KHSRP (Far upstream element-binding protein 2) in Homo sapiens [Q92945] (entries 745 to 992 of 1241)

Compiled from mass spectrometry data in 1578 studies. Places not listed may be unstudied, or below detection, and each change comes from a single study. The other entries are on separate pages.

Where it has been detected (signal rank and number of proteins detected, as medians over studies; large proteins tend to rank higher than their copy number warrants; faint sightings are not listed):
lung alveoli [no. 530 of 1700 (1 study)]
bone marrow mesenchymal progenitor cells [no. 750 of 3500 (1 study)]
bone marrow stromal cells [no. 690 of 2800 (2 studies, 390 to 980)]
CD8+ T cell clones [no. 690 of 2800 (1 study)]
esophageal epithelium [no. 650 of 2500 (1 study)]
MDA-MB-415 cells [no. 820 of 4000 (1 study)]
pelvis bone marrow [no. 970 of 5500 (1 study)]
kidney [no. 730 of 3100 (8 studies, middle half 540 to 850)]
retina [no. 840 of 4100 (2 studies, 460 to 1200)]
coronary artery smooth muscle cells [no. 800 of 3600 (2 studies, 720 to 880)]
subplate [no. 380 of 830 (1 study)]
meningioma [no. 530 of 1600 (2 studies, 530 to 540)]
organotypic epidermis [no. 1100 of 6700 (1 study)]
mature scar [no. 500 of 1400 (1 study)]
chorionic villi [no. 520 of 1500 (1 study)]
gastric tumor tissue [no. 520 of 1500 (1 study)]
perirhinal cortex [no. 950 of 4900 (1 study)]
adipose tissue mast cells [no. 740 of 3000 (1 study)]
cardiac fibroblasts [no. 770 of 3200 (2 studies, 680 to 870)]
metastatic pancreatic ductal adenocarcinoma tumor [no. 1100 of 7000 (1 study)]
duodenum [no. 500 of 1300 (2 studies, 410 to 590)]
cardiac microtissue [no. 790 of 3300 (1 study)]
cerebral cortex [no. 940 of 4600 (6 studies, 270 to 1600)]
macrophages [no. 830 of 3600 (2 studies, 760 to 900)]
Huh7 cells (Homo sapiens with Poliovirus) [no. 590 of 1800 (1 study)]
right atrium [no. 1000 of 5200 (2 studies, 920 to 1100)]
occipital cortex [no. 870 of 3800 (1 study)]
liver [no. 970 of 4700 (21 studies, middle half 680 to 1200)]
urine [no. 670 of 2200 (2 studies, 160 to 1200)]
SNU-475 cells [no. 460 of 1000 (1 study)]
pancreatic ductal adenocarcinoma cells [no. 550 of 1400 (1 study)]
hippocampus [no. 930 of 4100 (4 studies, 640 to 1300)]
liver spheroids [no. 890 of 3700 (2 studies)]
pancreatic tumor stroma [no. 640 of 1900 (1 study)]
skeletal muscle myotubes [no. 860 of 3400 (2 studies, 620 to 1100)]
neutrophils [no. 810 of 3000 (4 studies, 140 to 980)]
placenta [no. 590 of 1600 (3 studies, 370 to 720)]
white matter [no. 820 of 3100 (4 studies, 660 to 940)]
skin mast cells [no. 800 of 2900 (1 study)]
pelvis [no. 1100 of 5400 (1 study)]
trigeminal ganglion [no. 710 of 2300 (1 study)]
tubulointerstitium [no. 540 of 1300 (1 study)]
H1944 cells [no. 780 of 2700 (1 study)]
adrenal gland [no. 1200 of 6300 (3 studies, 430 to 1500)]
iPSC-derived skeletal muscle cells [no. 530 of 1200 (1 study)]
frontal cortex [no. 920 of 3500 (6 studies, 680 to 1300)]
thoracic aorta [no. 1300 of 6800 (1 study)]
lymph node [no. 700 of 2000 (1 study)]
pancreatic stroma [no. 710 of 2000 (1 study)]
urinary bladder [no. 1100 of 4600 (1 study)]
intestinal epithelial cell monolayers [no. 1200 of 5500 (1 study)]
mitral valve [no. 890 of 3000 (1 study)]
amniotic fluid cells [no. 850 of 2700 (1 study)]
primary hepatocytes [no. 1100 of 4900 (3 studies, 880 to 1200)]
lymph node perfusate [no. 640 of 1500 (1 study)]
skull [no. 1100 of 4200 (2 studies, 1000 to 1200)]
leukocytes [no. 500 of 880 (1 study)]
HepaRG cells [no. 790 of 2200 (3 studies, 410 to 1000)]
soleus muscle [no. 1200 of 4700 (2 studies, 100 to 2200)]
Purkinje cells [no. 990 of 3400 (1 study)]
CA1 region of hippocampus [no. 1200 of 5300 (1 study)]
endometrial stromal cells [no. 600 of 1300 (1 study)]
gingival crevicular fluid (Homo sapiens with microbial community) [no. 850 of 2500 (1 study)]
circulating osteoprogenitor cells [no. 920 of 2900 (1 study)]
seminal vesicle [no. 740 of 1800 (1 study)]
left atrium [no. 1300 of 5300 (1 study)]
limbal epithelial stem cells [no. 1100 of 4100 (1 study)]
subcutaneous adipose tissue [no. 980 of 3100 (4 studies, 830 to 1300)]
hepatocytes [no. 1100 of 3500 (7 studies, 810 to 1400)]
HMEC-1 cells [no. 1000 of 3300 (1 study)]
vertebra bone marrow [no. 1300 of 5400 (1 study)]
medulla oblongata [no. 980 of 2900 (1 study)]
gastric tumor stroma [no. 710 of 1500 (1 study)]
thyroid [no. 800 of 1900 (3 studies, 800 to 1000)]
BxPC-3 cells [no. 1100 of 3300 (3 studies, 260 to 1100)]
3D intestinal model [no. 620 of 1100 (1 study)]
gingiva [no. 720 of 1400 (1 study)]
myospheres [no. 960 of 2500 (1 study)]
blood serum [no. 720 of 1300 (1 study)]
parietal cortex [no. 1200 of 3700 (1 study)]
blood plasma [no. 580 of 840 (1 study)]
intervertebral disc [no. 750 of 1400 (1 study)]
follicular fluid [no. 640 of 980 (1 study)]
adipocytes [no. 1300 of 3700 (2 studies, 1100 to 1400)]
tumor interstitial fluid [no. 980 of 2200 (1 study)]
left atrial appendage [no. 970 of 2200 (1 study)]
carotid artery [no. 970 of 2200 (1 study)]
3D intestinal model (Homo sapiens with Entamoeba histolytica) [no. 740 of 1200 (1 study)]
intracellular in epithelial cells (Pseudomonas aeruginosa with Homo sapiens) [no. 1400 of 4200 (1 study)]
meninges [no. 1100 of 2800 (2 studies, 900 to 1300)]
left ventricle [no. 1500 of 5000 (5 studies, 1300 to 2100)]
temporal lobe [no. 1300 of 3800 (1 study)]
bile duct [no. 1100 of 2800 (2 studies, 310 to 2000)]
femoral artery [no. 1300 of 3600 (1 study)]
olfactory mucosa [no. 1300 of 3300 (1 study)]
appendix [no. 990 of 2000 (1 study)]
heart left ventricle [no. 1400 of 4300 (4 studies, 1200 to 1700)]
stratum corneum [no. 1300 of 3500 (1 study)]
anterior lens capsule [no. 1700 of 5500 (1 study)]
BJ fibroblasts [no. 1100 of 2500 (1 study)]
SGBS preadipocytes [no. 1200 of 2600 (1 study)]
thrombus [no. 1100 of 2300 (1 study)]
dermal interstitial fluid [no. 850 of 1300 (1 study)]
substantia nigra [no. 1700 of 5000 (2 studies, 1500 to 1900)]
liver microtissues [no. 860 of 1300 (1 study)]
muscle-tendon tissue [no. 1300 of 3000 (1 study)]
HFF cells infected with parasites (Toxoplasma gondii with Homo sapiens) [no. 1500 of 4000 (1 study)]
heart [no. 1400 of 3500 (4 studies, 490 to 2400)]
intermediate monocytes [no. 1600 of 4100 (1 study)]
hepatocyte spheroids [no. 1400 of 3200 (3 studies, 1000 to 1600)]
placenta barrier model [no. 2100 of 7000 (1 study)]
carotid atherosclerotic plaque [no. 1400 of 3000 (2 studies, 690 to 2100)]
visceral adipose tissue [no. 1200 of 2300 (3 studies, 650 to 1400)]
sonicate fluid [no. 1400 of 2700 (1 study)]
infrarenal aorta [no. 1300 of 2300 (1 study)]
MKN45 cells [no. 1300 of 2400 (1 study)]
skeletal muscle fibers [no. 1400 of 2400 (2 studies, 1200 to 1500)]
olfactory bulb [no. 1500 of 3000 (2 studies, 680 to 2300)]
right atrial appendage [no. 1700 of 3900 (1 study)]
KM12L4a cells [no. 2100 of 5600 (1 study)]
amygdala [no. 1200 of 1700 (1 study)]
SCaBER cells [no. 2200 of 5400 (1 study)]
left ventricle myocardium [no. 1600 of 2800 (1 study)]
iPSC-derived cardioids [no. 2100 of 4600 (1 study)]
cultured adipocytes [no. 2400 of 6000 (1 study)]
sensorimotor cortex [no. 1800 of 3200 (1 study)]
skeletal muscle [no. 1900 of 3700 (6 studies, 1100 to 2700)]
sperm [no. 2000 of 4000 (3 studies, 810 to 4700)]
interventricular septum [no. 2300 of 5400 (1 study)]
adrenal medulla [no. 1600 of 2400 (1 study)]
HFE145 cells [no. 1600 of 2400 (1 study)]
WI-38 cells [no. 1600 of 2500 (1 study)]
middle temporal gyrus [no. 1900 of 3200 (1 study)]
2-cell embryo [no. 2700 of 6100 (1 study)]
myocardium [no. 2000 of 2800 (1 study)]
tear fluid [no. 2100 of 3100 (3 studies, 1900 to 2300)]
temporal cortex [no. 2600 of 4800 (2 studies, 2500 to 2800)]
germinal vesicle oocytes [no. 3300 of 6000 (1 study)]

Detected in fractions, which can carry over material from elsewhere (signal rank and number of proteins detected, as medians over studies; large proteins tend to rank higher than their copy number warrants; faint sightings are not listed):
HEK293T cells, gel filtration complex fractions [no. 6 of 1500 (1 study)]
KU812 cells, RNA-binding proteome [no. 6 of 1400 (1 study)]
HEK293F cells, nucleus [no. 40 of 5100 (1 study)]
HEK293 cells, nucleoplasm [no. 36 of 3700 (2 studies, 34 to 39)]
MDA-MB-231 cells, nucleus [no. 63 of 4600 (1 study)]
HEK293 cells, soluble fraction [no. 81 of 4300 (1 study)]
fibroblasts, nucleus [no. 100 of 6600 (1 study)]
fibroblasts, nucleus (Homo sapiens with Murine respirovirus) [no. 100 of 6600 (1 study)]
SU-DHL-5 cells, chromatin [no. 79 of 3400 (1 study)]
kidney organoids, cellular fraction [no. 89 of 4100 (1 study)]
MDA-MB-231 cells, cell surface [no. 30 of 450 (1 study)]
P493-6 cells, membranes [no. 78 of 2700 (1 study)]
HEK293T cells, FUS droplets [no. 79 of 2400 (1 study)]
HD-MB03 cells, nucleus [no. 76 of 2200 (1 study)]
KBM-7 cells, chromatin [no. 100 of 3200 (1 study)]
naive pluripotent stem cells, chromatin [no. 140 of 5600 (1 study)]
U2OS cells, nucleus [no. 120 of 3100 (1 study)]
fetal cortex cerebroids, soluble ECM fraction [no. 110 of 2800 (1 study)]
Jurkat cells, nucleus [no. 94 of 1900 (1 study)]
KG-1a cells, SMA-resistant membranes [no. 110 of 2700 (1 study)]
HCT116 cells, nucleus [no. 120 of 3100 (4 studies, 100 to 520)]
kidney organoids, extracellular matrix [no. 150 of 3500 (1 study)]
SHEP21N cells, membranes [no. 150 of 3200 (1 study)]
PC-3 cells, membranes [no. 180 of 4600 (1 study)]
pancreatic cancer cell lines, culture medium [no. 170 of 4100 (1 study)]
K562 cells, NP-40-soluble fraction [no. 190 of 5400 (1 study)]
HNSCC cell lines, culture medium [no. 160 of 3000 (1 study)]
MIA PaCa-2 cells, soluble fraction [no. 130 of 2000 (1 study)]
MDA-MB-231 cells, sheddome supernatant [no. 140 of 2100 (1 study)]
MEG-01 cells, secretome [no. 150 of 2300 (1 study)]
colorectal cancer cell lines, culture medium [no. 200 of 4100 (1 study)]
HEK293 cells, culture medium [no. 160 of 2500 (1 study)]
BLaER1 cells, chromatin [no. 220 of 4800 (1 study)]
lung cancer cell lines, culture medium [no. 210 of 4100 (1 study)]
retina, lysis buffer extract [no. 230 of 4400 (1 study)]
RPE1 cells, DNA-protein cross-links [no. 160 of 2200 (1 study)]
HCT116 cells, cytoplasm [no. 190 of 3000 (2 studies, 160 to 230)]
fetal cortex cerebroids, cellular CHAPS-soluble fraction [no. 190 of 2700 (1 study)]
iPSC-derived motor neurons, synaptosomes [no. 210 of 3300 (1 study)]
HEK293 cells, chromatin [no. 270 of 4500 (1 study)]
fibroblasts, mitochondria [no. 200 of 2300 (1 study)]
Huh7 cells, culture medium [no. 170 of 1400 (1 study)]
HEK293 cells, Sarkosyl-soluble fraction [no. 260 of 3300 (1 study)]
OE21 cells, culture medium [no. 160 of 1200 (1 study)]
NCI-H2081 cells, culture medium [no. 180 of 1400 (1 study)]
stomach, ultrafiltrate below 10 kDa [no. 200 of 1700 (1 study)]
glioblastoma cells, mitochondria-associated membranes [no. 420 of 7500 (1 study)]
pancreatic cancer cell lines, cell surface [no. 290 of 3600 (1 study)]
cancer-associated fibroblasts, culture medium [no. 320 of 4100 (1 study)]
HCA2 fibroblasts, cytosol [no. 88 of 300 (1 study)]
HEK293F cells, sucrose cushion pellet [no. 240 of 2000 (1 study)]
C-33 A cells, cytoplasm [no. 250 of 2300 (1 study)]
hippocampus, lysis buffer extract [no. 350 of 4300 (1 study)]
foreskin fibroblasts, nucleus [no. 360 of 4500 (1 study)]
SUIT-2 cells, culture medium [no. 240 of 1900 (1 study)]
HCC4018 cells, culture medium [no. 210 of 1500 (1 study)]
apoptotic bodies, extracellular vesicles [no. 260 of 2200 (1 study)]
H1975 cells, culture medium [no. 200 of 1200 (1 study)]
retina, RIPA buffer extract [no. 390 of 4600 (1 study)]
LN-308 cells, culture medium [no. 190 of 1100 (1 study)]
frontal cortex, sarkosyl-insoluble fraction [no. 160 of 720 (1 study)]
WI-26 fibroblasts, culture medium [no. 270 of 2000 (1 study)]
foreskin fibroblasts, cytoplasm [no. 460 of 5900 (1 study)]
PANC-1 cells, culture medium [no. 320 of 2800 (1 study)]
breast cancer bone metastatic cells, Dact1 condensates [no. 200 of 1100 (1 study)]
BEAS-2B cells, nucleus [no. 390 of 3600 (1 study)]
MDA-MB-231 cells, culture medium [no. 350 of 2800 (2 studies, 300 to 400)]
HEK293F cells, cytoplasm [no. 500 of 5700 (1 study)]
iPSC-derived astrocytes, culture medium [no. 370 of 3100 (1 study)]
1411H cells, culture medium [no. 210 of 990 (1 study)]
MDS-L cells, nucleus [no. 330 of 2400 (1 study)]
Jurkat cells, SMA-resistant membranes [no. 260 of 1500 (1 study)]
H69AR cells, membranes [no. 200 of 830 (1 study)]
LS1034 cells, culture medium [no. 520 of 5700 (1 study)]
HCT116 cells, culture medium [no. 340 of 2400 (1 study)]
prostate cancer cells, culture medium [no. 420 of 3600 (2 studies, 200 to 630)]
engineered vascular tissue, soluble extract [no. 630 of 8100 (1 study)]
HBEC34-KT cells, culture medium [no. 260 of 1400 (1 study)]
HAP1 cells, nucleus [no. 350 of 2400 (1 study)]
brain microvascular endothelial cells, culture medium [no. 290 of 1700 (1 study)]
HL-60 cells, nucleus [no. 290 of 1600 (2 studies, 200 to 380)]
SiHa cells, cytoplasm [no. 350 of 2200 (1 study)]
U937 cells, culture medium [no. 350 of 2100 (1 study)]
HEK293F cells, microsomes [no. 460 of 3500 (1 study)]
HL-60 cells, SMA-resistant membranes [no. 290 of 1400 (1 study)]
NCI-H358 tumoroids, extracellular matrix extract [no. 400 of 2500 (1 study)]
RPMI 8226 cells, cell surface [no. 420 of 2600 (2 studies, 300 to 540)]
HaCaT cells, culture medium [no. 300 of 1300 (1 study)]
HCT116 cells, membranes [no. 470 of 3100 (2 studies, 450 to 480)]
coronary artery endothelial cells, nucleus [no. 290 of 1200 (1 study)]
NCI-H358 cells in decellularized lung scaffold, extracellular matrix extract (Homo sapiens with Rattus norvegicus) [no. 460 of 3000 (1 study)]
MIA PaCa-2 cells, culture medium [no. 430 of 2600 (2 studies, 260 to 600)]
rhabdomyosarcoma cells, membranes [no. 560 of 4500 (1 study)]
HEK293 cells, polysome fractions 11-20 [no. 400 of 2300 (1 study)]
HEK293 cells, mitochondria [no. 640 of 5600 (4 studies, 620 to 780)]
umbilical vein endothelial cells, mitochondria (Homo sapiens with Acinetobacter baumannii) [no. 430 of 2600 (1 study)]
REH cells, nucleus [no. 320 of 1400 (1 study)]
HEK293F cells, cytosol [no. 460 of 2900 (1 study)]
MCF7 cells, nucleus [no. 270 of 980 (1 study)]
IMR-90 cells, soluble fraction [no. 730 of 7100 (1 study)]
16HBE14o- cells, microvesicles [no. 530 of 3800 (1 study)]
iPSC-derived cardiac fibroblast matrix, decellularized extracellular matrix [no. 660 of 5700 (1 study)]
pancreatic cancer cells, culture medium [no. 320 of 1300 (1 study)]
brain microvascular endothelial cells, extracellular vesicles [no. 410 of 2200 (2 studies, 370 to 450)]
angular gyrus, sarkosyl-insoluble fraction [no. 770 of 7500 (1 study)]
H1703 cells, culture medium [no. 300 of 1100 (1 study)]
neuroblastoma tumoroids, culture medium [no. 310 of 1200 (1 study)]
RPE1 cells, chromatin [no. 610 of 4600 (1 study)]
Caco-2 cells, culture medium [no. 420 of 2200 (1 study)]
hippocampus, RIPA buffer extract [no. 580 of 4200 (1 study)]